# oppF (Oligopeptide transport ATP-binding protein OppF) in Bacillus subtilis

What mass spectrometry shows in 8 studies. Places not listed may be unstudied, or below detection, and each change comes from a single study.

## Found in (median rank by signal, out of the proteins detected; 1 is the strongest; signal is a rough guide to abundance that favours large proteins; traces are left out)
- pellicle biofilm | rank 380 of 2500 (1 study)
- spores | rank 450 of 1500 (2 studies, 300 to 590)
- cultured cells | rank 480 of 1600 (5 studies, 240 to 1100)

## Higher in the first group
- Bacillus subtilis PY79 wild-type cells; 3% ethanol (60 min) vs untreated: 3.2× (n=3)
- pellicle biofilm of Bacillus subtilis NCIB 3610; 20 h vs 8 h of biofilm growth: 1.5× (n=3)
- pellicle biofilm of Bacillus subtilis NCIB 3610; 32 h vs 8 h of biofilm growth: 1.9× (n=3)